== Arabidopsis thaliana At5g53180 – Polypyrimidine tract-binding protein homolog 2 ==

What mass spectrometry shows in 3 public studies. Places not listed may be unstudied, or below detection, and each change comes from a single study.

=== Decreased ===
- nitrogen starvation vs control with nitrogen — Arabidopsis thaliana Col-0 plants — 2.3x (n=4)

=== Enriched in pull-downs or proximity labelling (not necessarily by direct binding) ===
- AtGRP7 RNA-bait pull-down vs empty beads — pull-downs with beads from nucleoplasmic protein extract of Arabidopsis thaliana — 5x (n=4)
- CASP1-TurboID vs cytosolic TurboID — streptavidin pull-downs from roots of Arabidopsis thaliana seedlings fed biotin — 6x (n=3)
- CASP1-TurboID vs plasma membrane TurboID (SYP122) — streptavidin pull-downs from roots of Arabidopsis thaliana seedlings fed biotin — 5.3x (n=3)